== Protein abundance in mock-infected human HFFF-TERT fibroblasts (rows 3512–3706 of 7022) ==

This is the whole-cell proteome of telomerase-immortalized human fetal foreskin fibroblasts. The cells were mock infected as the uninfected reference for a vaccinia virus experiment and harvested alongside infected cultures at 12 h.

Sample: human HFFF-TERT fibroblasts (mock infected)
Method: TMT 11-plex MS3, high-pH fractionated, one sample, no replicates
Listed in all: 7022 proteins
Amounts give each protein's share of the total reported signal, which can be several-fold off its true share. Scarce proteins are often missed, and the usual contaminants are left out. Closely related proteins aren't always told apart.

3512. POM121 Nuclear envelope pore membrane protein POM 121 [Q96HA1] — 60 ppm
3513. STK4 Serine/threonine-protein kinase 4 [Q13043] — 60 ppm
3514. RNGTT mRNA-capping enzyme [O60942] — 60 ppm
3515. PPIP5K1 Inositol hexakisphosphate and diphosphoinositol-pentakisphosphate kinase 1 [Q6PFW1] — 60 ppm
3516. CYB5R1 NADH-cytochrome b5 reductase 1 [Q9UHQ9] — 60 ppm
3517. CHCHD4 Mitochondrial intermembrane space import and assembly protein 40 [Q8N4Q1] — 60 ppm
3518. CASP3 Caspase-3 [P42574] — 60 ppm
3519. PTCD3 Small ribosomal subunit protein mS39 [Q96EY7] — 60 ppm
3520. RDH14 Retinol dehydrogenase 14 [Q9HBH5] — 60 ppm
3521. NDUFB8 NADH dehydrogenase [ubiquinone] 1 beta subcomplex subunit 8, mitochondrial [O95169] — 60 ppm
3522. GOSR1 Golgi SNAP receptor complex member 1 [O95249] — 60 ppm
3523. MRI1 Methylthioribose-1-phosphate isomerase [Q9BV20] — 60 ppm
3524. C2CD5 C2 domain-containing protein 5 [Q86YS7] — 60 ppm
3525. AATF Protein AATF [Q9NY61] — 60 ppm
3526. PELP1 Proline-, glutamic acid- and leucine-rich protein 1 [Q8IZL8] — 60 ppm
3527. ATG2B Autophagy-related protein 2 homolog B [Q96BY7] — 60 ppm
3528. TAP1 Antigen peptide transporter 1 [Q03518] — 60 ppm
3529. DUSP3 Dual specificity protein phosphatase 3 [P51452] — 60 ppm
3530. DSEL Dermatan-sulfate epimerase-like protein [Q8IZU8] — 60 ppm
3531. USP11 Ubiquitin carboxyl-terminal hydrolase 11 [P51784] — 60 ppm
3532. GALNT5 Polypeptide N-acetylgalactosaminyltransferase 5 [Q7Z7M9] — 60 ppm
3533. TRMT1 tRNA (guanine(26)-N(2))-dimethyltransferase [Q9NXH9] — 60 ppm
3534. TM9SF2 Transmembrane 9 superfamily member 2 [Q99805] — 60 ppm
3535. PPP4C Serine/threonine-protein phosphatase 4 catalytic subunit [P60510] — 60 ppm
3536. EMC2 ER membrane protein complex subunit 2 [Q15006] — 60 ppm
3537. TIMM13 Mitochondrial import inner membrane translocase subunit Tim13 [Q9Y5L4] — 60 ppm
3538. DCTN3 Dynactin subunit 3 [O75935] — 60 ppm
3539. PHKB Phosphorylase b kinase regulatory subunit beta [Q93100] — 60 ppm
3540. PTN Pleiotrophin [P21246] — 60 ppm
3541. ZNRD2 Protein ZNRD2 [O60232] — 60 ppm
3542. HEG1 Protein HEG homolog 1 [Q9ULI3] — 60 ppm
3543. NCK1 SH2/SH3 adapter protein NCK1 [P16333] — 60 ppm
3544. ABHD14B Putative protein-lysine deacylase ABHD14B [Q96IU4] — 60 ppm
3545. FLYWCH2 FLYWCH family member 2 [Q96CP2] — 60 ppm
3546. LGALS8 Galectin-8 [O00214] — 60 ppm
3547. NDUFB5 NADH dehydrogenase [ubiquinone] 1 beta subcomplex subunit 5, mitochondrial [O43674] — 60 ppm
3548. OSBPL2 Oxysterol-binding protein-related protein 2 [Q9H1P3] — 59 ppm
3549. RABGGTA Geranylgeranyl transferase type-2 subunit alpha [Q92696] — 59 ppm
3550. BRD2 Bromodomain-containing protein 2 [P25440] — 59 ppm
3551. RIDA 2-iminobutanoate/2-iminopropanoate deaminase [P52758] — 59 ppm
3552. GID8 Glucose-induced degradation protein 8 homolog [Q9NWU2] — 59 ppm
3553. BABAM1 BRISC and BRCA1-A complex member 1 [Q9NWV8] — 59 ppm
3554. USP28 Ubiquitin carboxyl-terminal hydrolase 28 [Q96RU2] — 59 ppm
3555. WNT5B Protein Wnt-5b [Q9H1J7] — 59 ppm
3556. BAG5 BAG family molecular chaperone regulator 5 [Q9UL15] — 59 ppm
3557. TTC39C Tetratricopeptide repeat protein 39C [Q8N584] — 59 ppm
3558. MAPK8IP3 C-Jun-amino-terminal kinase-interacting protein 3 [Q9UPT6] — 59 ppm
3559. AGO4 Protein argonaute-4 [Q9HCK5] — 59 ppm
3560. TDP1 Tyrosyl-DNA phosphodiesterase 1 [Q9NUW8] — 59 ppm
3561. CISD2 CDGSH iron-sulfur domain-containing protein 2 [Q8N5K1] — 59 ppm
3562. LZTS2 Leucine zipper putative tumor suppressor 2 [Q9BRK4] — 59 ppm
3563. BMP2K BMP-2-inducible protein kinase [Q9NSY1] — 59 ppm
3564. PRPSAP1 Phosphoribosyl pyrophosphate synthase-associated protein 1 [Q14558] — 59 ppm
3565. PNISR Arginine/serine-rich protein PNISR [Q8TF01] — 59 ppm
3566. SLC25A10 Mitochondrial dicarboxylate carrier [Q9UBX3] — 59 ppm
3567. CCZ1B Vacuolar fusion protein CCZ1 homolog B [P86790] — 59 ppm
3568. RPS4Y2 Small ribosomal subunit protein eS4, Y isoform 2 [Q8TD47] — 59 ppm
3569. MRPL17 Large ribosomal subunit protein bL17m [Q9NRX2] — 59 ppm
3570. MRPL20 Large ribosomal subunit protein bL20m [Q9BYC9] — 59 ppm
3571. UPP1 Uridine phosphorylase 1 [Q16831] — 59 ppm
3572. RABGGTB Geranylgeranyl transferase type-2 subunit beta [P53611] — 59 ppm
3573. WDFY3 WD repeat and FYVE domain-containing protein 3 [Q8IZQ1] — 59 ppm
3574. XXYLT1 Xyloside xylosyltransferase 1 [Q8NBI6] — 59 ppm
3575. ZNF609 Zinc finger protein 609 [O15014] — 59 ppm
3576. AGO3 Protein argonaute-3 [Q9H9G7] — 59 ppm
3577. HARS2 Histidine--tRNA ligase, mitochondrial [P49590] — 59 ppm
3578. GPAT4 Glycerol-3-phosphate acyltransferase 4 [Q86UL3] — 59 ppm
3579. MAP2K4 Dual specificity mitogen-activated protein kinase kinase 4 [P45985] — 59 ppm
3580. ANKRD44 Serine/threonine-protein phosphatase 6 regulatory ankyrin repeat subunit B [Q8N8A2] — 58 ppm
3581. LRCH2 Leucine-rich repeat and calponin homology domain-containing protein 2 [Q5VUJ6] — 58 ppm
3582. C1QBP Complement component 1 Q subcomponent-binding protein, mitochondrial [Q07021] — 58 ppm
3583. BLTP3B Bridge-like lipid transfer protein family member 3B [A0JNW5] — 58 ppm
3584. INCENP Inner centromere protein [Q9NQS7] — 58 ppm
3585. IPO8 Importin-8 [O15397] — 58 ppm
3586. ALG1 Chitobiosyldiphosphodolichol beta-mannosyltransferase [Q9BT22] — 58 ppm
3587. SEPHS1 Selenide, water dikinase 1 [P49903] — 58 ppm
3588. EXD2 Exonuclease 3'-5' domain-containing protein 2 [Q9NVH0] — 58 ppm
3589. CLPP ATP-dependent Clp protease proteolytic subunit, mitochondrial [Q16740] — 58 ppm
3590. TSPYL5 Testis-specific Y-encoded-like protein 5 [Q86VY4] — 58 ppm
3591. CISD1 CDGSH iron-sulfur domain-containing protein 1 [Q9NZ45] — 58 ppm
3592. KCTD9 BTB/POZ domain-containing protein KCTD9 [Q7L273] — 58 ppm
3593. PAFAH1B2 Platelet-activating factor acetylhydrolase IB subunit alpha2 [P68402] — 58 ppm
3594. ADAM10 Disintegrin and metalloproteinase domain-containing protein 10 [O14672] — 58 ppm
3595. NTAN1 Protein N-terminal asparagine amidohydrolase [Q96AB6] — 58 ppm
3596. CDC16 Cell division cycle protein 16 homolog [Q13042] — 58 ppm
3597. AKT3 RAC-gamma serine/threonine-protein kinase [Q9Y243] — 58 ppm
3598. COMMD9 COMM domain-containing protein 9 [Q9P000] — 58 ppm
3599. SYPL1 Synaptophysin-like protein 1 [Q16563] — 58 ppm
3600. POLR2E DNA-directed RNA polymerases I, II, and III subunit RPABC1 [P19388] — 58 ppm
3601. ABI1 Abl interactor 1 [Q8IZP0] — 58 ppm
3602. DNAJB2 DnaJ homolog subfamily B member 2 [P25686] — 58 ppm
3603. FYTTD1 UAP56-interacting factor [Q96QD9] — 58 ppm
3604. NCBP3 Nuclear cap-binding protein subunit 3 [Q53F19] — 58 ppm
3605. TAX1BP1 Tax1-binding protein 1 [Q86VP1] — 58 ppm
3606. MTHFS 5-formyltetrahydrofolate cyclo-ligase [P49914] — 58 ppm
3607. CIAO1 Probable cytosolic iron-sulfur protein assembly protein CIAO1 [O76071] — 58 ppm
3608. NUDT4 Diphosphoinositol polyphosphate phosphohydrolase 2 [Q9NZJ9] — 58 ppm
3609. CEP131 Centrosomal protein of 131 kDa [Q9UPN4] — 58 ppm
3610. ATL2 Atlastin-2 [Q8NHH9] — 58 ppm
3611. DENND10 DENN domain-containing protein 10 [Q8TCE6] — 58 ppm
3612. ATP5IF1 ATPase inhibitor, mitochondrial [Q9UII2] — 58 ppm
3613. MED12 Mediator of RNA polymerase II transcription subunit 12 [Q93074] — 58 ppm
3614. OPHN1 Oligophrenin-1 [O60890] — 58 ppm
3615. SERPINB9 Serpin B9 [P50453] — 58 ppm
3616. NDUFAF1 Complex I intermediate-associated protein 30, mitochondrial [Q9Y375] — 58 ppm
3617. MFN2 Mitofusin-2 [O95140] — 57 ppm
3618. NELFE Negative elongation factor E [P18615] — 57 ppm
3619. VIPAS39 Spermatogenesis-defective protein 39 homolog [Q9H9C1] — 57 ppm
3620. FAH Fumarylacetoacetase [P16930] — 57 ppm
3621. IBTK Inhibitor of Bruton tyrosine kinase [Q9P2D0] — 57 ppm
3622. TOMM22 Mitochondrial import receptor subunit TOM22 homolog [Q9NS69] — 57 ppm
3623. CYLD Ubiquitin carboxyl-terminal hydrolase CYLD [Q9NQC7] — 57 ppm
3624. ZBTB38 Zinc finger and BTB domain-containing protein 38 [Q8NAP3] — 57 ppm
3625. UTP25 U3 small nucleolar RNA-associated protein 25 homolog [Q68CQ4] — 57 ppm
3626. DNAJC5 DnaJ homolog subfamily C member 5 [Q9H3Z4] — 57 ppm
3627. MGAT2 Alpha-1,6-mannosyl-glycoprotein 2-beta-N-acetylglucosaminyltransferase [Q10469] — 57 ppm
3628. NSA2 Ribosome biogenesis protein NSA2 homolog [O95478] — 57 ppm
3629. PLIN2 Perilipin-2 [Q99541] — 57 ppm
3630. ECI1 Enoyl-CoA delta isomerase 1, mitochondrial [P42126] — 57 ppm
3631. ERCC2 General transcription and DNA repair factor IIH helicase subunit XPD [P18074] — 57 ppm
3632. USP36 Ubiquitin carboxyl-terminal hydrolase 36 [Q9P275] — 57 ppm
3633. DYNLL2 Dynein light chain 2, cytoplasmic [Q96FJ2] — 57 ppm
3634. FNTA Protein farnesyltransferase/geranylgeranyltransferase type-1 subunit alpha [P49354] — 57 ppm
3635. MCU Calcium uniporter protein, mitochondrial [Q8NE86] — 57 ppm
3636. UBA7 Ubiquitin-like modifier-activating enzyme 7 [P41226] — 57 ppm
3637. LRCH3 DISP complex protein LRCH3 [Q96II8] — 57 ppm
3638. GGA2 ADP-ribosylation factor-binding protein GGA2 [Q9UJY4] — 57 ppm
3639. ZNFX1 NFX1-type zinc finger-containing protein 1 [Q9P2E3] — 57 ppm
3640. WDSUB1 WD repeat, SAM and U-box domain-containing protein 1 [Q8N9V3] — 57 ppm
3641. GPATCH1 G patch domain-containing protein 1 [Q9BRR8] — 57 ppm
3642. ATG12 Ubiquitin-like protein ATG12 [O94817] — 57 ppm
3643. DYNLT1 Dynein light chain Tctex-type 1 [P63172] — 57 ppm
3644. FARP2 FERM, ARHGEF and pleckstrin domain-containing protein 2 [O94887] — 57 ppm
3645. RHOJ Rho-related GTP-binding protein RhoJ [Q9H4E5] — 57 ppm
3646. SNRPGP15 Putative small nuclear ribonucleoprotein G-like protein 15 [A8MWD9] — 57 ppm
3647. RING1 E3 ubiquitin-protein ligase RING1 [Q06587] — 57 ppm
3648. LEO1 RNA polymerase-associated protein LEO1 [Q8WVC0] — 57 ppm
3649. ADPRS ADP-ribosylhydrolase ARH3 [Q9NX46] — 57 ppm
3650. PHLDA3 Pleckstrin homology-like domain family A member 3 [Q9Y5J5] — 57 ppm
3651. MRPS35 Small ribosomal subunit protein mS35 [P82673] — 57 ppm
3652. GNB4 Guanine nucleotide-binding protein subunit beta-4 [Q9HAV0] — 57 ppm
3653. METTL13 eEF1A lysine and N-terminal methyltransferase [Q8N6R0] — 57 ppm
3654. CD99L2 CD99 antigen-like protein 2 [Q8TCZ2] — 57 ppm
3655. ACADSB Short/branched chain specific acyl-CoA dehydrogenase, mitochondrial [P45954] — 57 ppm
3656. LPCAT2 Lysophosphatidylcholine acyltransferase 2 [Q7L5N7] — 57 ppm
3657. ATP6V0A1 V-type proton ATPase 116 kDa subunit a 1 [Q93050] — 57 ppm
3658. AMOTL2 Angiomotin-like protein 2 [Q9Y2J4] — 57 ppm
3659. PRPS2 Ribose-phosphate pyrophosphokinase 2 [P11908] — 57 ppm
3660. TCEAL1 Transcription elongation factor A protein-like 1 [Q15170] — 57 ppm
3661. SOD2 Superoxide dismutase [Mn], mitochondrial [P04179] — 57 ppm
3662. POLD2 DNA polymerase delta subunit 2 [P49005] — 57 ppm
3663. MRPL19 Large ribosomal subunit protein bL19m [P49406] — 57 ppm
3664. HMOX1 Heme oxygenase 1 [P09601] — 57 ppm
3665. FSD1 Fibronectin type III and SPRY domain-containing protein 1 [Q9BTV5] — 57 ppm
3666. GTF3C4 General transcription factor 3C polypeptide 4 [Q9UKN8] — 56 ppm
3667. RNF14 E3 ubiquitin-protein ligase RNF14 [Q9UBS8] — 56 ppm
3668. RNASEH2B Ribonuclease H2 subunit B [Q5TBB1] — 56 ppm
3669. ARMC9 LisH domain-containing protein ARMC9 [Q7Z3E5] — 56 ppm
3670. TOR1A Torsin-1A [O14656] — 56 ppm
3671. MEMO1 Protein MEMO1 [Q9Y316] — 56 ppm
3672. DLG2 Disks large homolog 2 [Q15700] — 56 ppm
3673. BCAT2 Branched-chain-amino-acid aminotransferase, mitochondrial [O15382] — 56 ppm
3674. MRPS15 Small ribosomal subunit protein uS15m [P82914] — 56 ppm
3675. TST Thiosulfate sulfurtransferase [Q16762] — 56 ppm
3676. SMPD4 Sphingomyelin phosphodiesterase 4 [Q9NXE4] — 56 ppm
3677. NSMCE2 E3 SUMO-protein ligase NSE2 [Q96MF7] — 56 ppm
3678. RAB30 Ras-related protein Rab-30 [Q15771] — 56 ppm
3679. POLR2M DNA-directed RNA polymerase II subunit GRINL1A [P0CAP2] — 56 ppm
3680. ELP4 Elongator complex protein 4 [Q96EB1] — 56 ppm
3681. DR1 Protein Dr1 [Q01658] — 56 ppm
3682. DNAAF5 Dynein axonemal assembly factor 5 [Q86Y56] — 56 ppm
3683. FCHSD2 F-BAR and double SH3 domains protein 2 [O94868] — 56 ppm
3684. PTPN9 Tyrosine-protein phosphatase non-receptor type 9 [P43378] — 56 ppm
3685. KIF20A Kinesin-like protein KIF20A [O95235] — 56 ppm
3686. UTP4 U3 small nucleolar RNA-associated protein 4 homolog [Q969X6] — 56 ppm
3687. NFRKB Nuclear factor related to kappa-B-binding protein [Q6P4R8] — 56 ppm
3688. POLDIP2 Polymerase delta-interacting protein 2 [Q9Y2S7] — 56 ppm
3689. SPC25 Kinetochore protein Spc25 [Q9HBM1] — 56 ppm
3690. SPIN1 Spindlin-1 [Q9Y657] — 56 ppm
3691. SYNJ1 Synaptojanin-1 [O43426] — 56 ppm
3692. DLC1 Rho GTPase-activating protein 7 [Q96QB1] — 56 ppm
3693. MED16 Mediator of RNA polymerase II transcription subunit 16 [Q9Y2X0] — 56 ppm
3694. POFUT2 GDP-fucose protein O-fucosyltransferase 2 [Q9Y2G5] — 56 ppm
3695. TBC1D4 TBC1 domain family member 4 [O60343] — 56 ppm
3696. OSBPL5 Oxysterol-binding protein-related protein 5 [Q9H0X9] — 56 ppm
3697. DSE Dermatan-sulfate epimerase [Q9UL01] — 56 ppm
3698. PEAR1 Platelet endothelial aggregation receptor 1 [Q5VY43] — 56 ppm
3699. CCDC9B Coiled-coil domain-containing protein 9B [Q6ZUT6] — 56 ppm
3700. NT5DC3 5'-nucleotidase domain-containing protein 3 [Q86UY8] — 56 ppm
3701. TTC28 Tetratricopeptide repeat protein 28 [Q96AY4] — 55 ppm
3702. UCHL3 Ubiquitin carboxyl-terminal hydrolase isozyme L3 [P15374] — 55 ppm
3703. ABLIM3 Actin-binding LIM protein 3 [O94929] — 55 ppm
3704. SNU13 NHP2-like protein 1 [P55769] — 55 ppm
3705. HMGN3 High mobility group nucleosome-binding domain-containing protein 3 [Q15651] — 55 ppm
3706. PIK3R1 Phosphatidylinositol 3-kinase regulatory subunit alpha [P27986] — 55 ppm